Mus musculus Pot1b (Protection of telomeres protein 1)

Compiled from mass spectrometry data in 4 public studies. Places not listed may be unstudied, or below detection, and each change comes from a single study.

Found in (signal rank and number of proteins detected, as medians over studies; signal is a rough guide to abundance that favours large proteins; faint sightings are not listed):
• mini-oocytes: #3400 of 6000 (1 study)
• CD4+ T cells: #4900 of 7100 (1 study)

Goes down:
• CD3/CD28 stimulation for 48 h vs not stimulated, Foxk1 knockout [CD8+ T cells from wild-type mice]: 1.8× (n=4)

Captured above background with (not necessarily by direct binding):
• TRF2 ChIP vs IgG ChIP [ChIP pull-downs of crosslinked chromatin from mouse R1E embryonic stem cells]: quantified only in TRF2 ChIP (n=4)
• TRF2 ChIP vs IgG ChIP [ChIP pull-downs of crosslinked chromatin from mouse liver]: quantified only in TRF2 ChIP (n=4)